Title: Tandem affinity purification of C-terminally truncated INTS13 from heat-stressed human HEK293 Flp-In cells

INTS13, with INTS10 and INTS14, forms a module of Integrator, a complex that controls pausing and termination of RNA polymerase II and processes small nuclear RNAs. Heat shock triggers a rapid, broad reprogramming of transcription. Cells expressing tagged INTS13 lacking its C-terminal region, and cells expressing tagged GFP, were heat-stressed and then purified in two steps using StrepII and calmodulin-binding peptide tags.

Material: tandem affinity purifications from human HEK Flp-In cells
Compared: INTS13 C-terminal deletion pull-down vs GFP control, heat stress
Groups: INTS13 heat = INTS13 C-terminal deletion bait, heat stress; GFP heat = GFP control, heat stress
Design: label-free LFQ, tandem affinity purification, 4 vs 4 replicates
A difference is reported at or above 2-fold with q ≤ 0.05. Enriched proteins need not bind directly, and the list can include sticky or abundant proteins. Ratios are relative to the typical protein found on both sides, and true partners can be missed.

Of 1248 proteins tested, 35 were enriched.

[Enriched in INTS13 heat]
symbol	protein_name	fold
ZNF655	Zinc finger protein 655	15000-fold
INTS10	Integrator complex subunit 10	14000-fold
ZNF609	Zinc finger protein 609	1900-fold
INTS14	Integrator complex subunit 14	1900-fold
ZNF687	Zinc finger protein 687	1300-fold
ZMYND8	MYND-type zinc finger-containing chromatin reader ZMYND8	640-fold
INTS13	Integrator complex subunit 13	570-fold
ZNF592	Zinc finger protein 592	370-fold
TSPYL2	Testis-specific Y-encoded-like protein 2	300-fold
TLE1	Transducin-like enhancer protein 1	110-fold
ZNF608	Zinc finger protein 608	100-fold
CSNK2A1/CSNK2A3	Casein kinase II subunit alpha	43-fold
CSNK2A2	Casein kinase II subunit alpha'	36-fold
WDR5	WD repeat-containing protein 5	19-fold
KPNA1	Importin subunit alpha-5	11-fold
GATAD2A	Transcriptional repressor p66-alpha	8-fold
HDAC2	Histone deacetylase 2	7.7-fold
DDX24	ATP-dependent RNA helicase DDX24	7.7-fold
HDAC1	Histone deacetylase 1	5.8-fold
HSPA9	Stress-70 protein, mitochondrial	5.2-fold
CHD4	Chromodomain-helicase-DNA-binding protein 4	4.8-fold
HSPA1A/HSPA1B	Heat shock 70 kDa protein 1A	4.6-fold
BAG2	BAG family molecular chaperone regulator 2	4.4-fold
MBD3	Methyl-CpG-binding domain protein 3	4-fold
HSPA8	Heat shock cognate 71 kDa protein	2.7-fold

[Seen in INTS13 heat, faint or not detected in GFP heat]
gene_name	protein	replicates_detected
INTS15	Integrator complex subunit 15	4/4
ICE2	Little elongation complex subunit 2	4/4
HDGF	Hepatoma-derived growth factor	4/4
INO80E	INO80 complex subunit E	4/4
RERE	Arginine-glutamic acid dipeptide repeats protein	4/4
ZEB1	Zinc finger E-box-binding homeobox 1	4/4
ZEB2	Zinc finger E-box-binding homeobox 2	4/4
ICE1	Little elongation complex subunit 1	4/4
TFPT	TCF3 fusion partner	4/4
TNIK	TRAF2 and NCK-interacting protein kinase	4/4

ZNF655 and INTS10 were the most strongly enriched proteins, followed by ZNF609, INTS14 and ZNF687. Several transcriptional regulators co-purified: the repressors ZEB1, ZEB2 and TLE1, and NuRD components (GATAD2A, HDAC1, HDAC2, CHD4, MBD3). HSP70-family chaperones (HSPA1A, HSPA8, HSPA9) and BAG2 are frequent background in affinity purifications.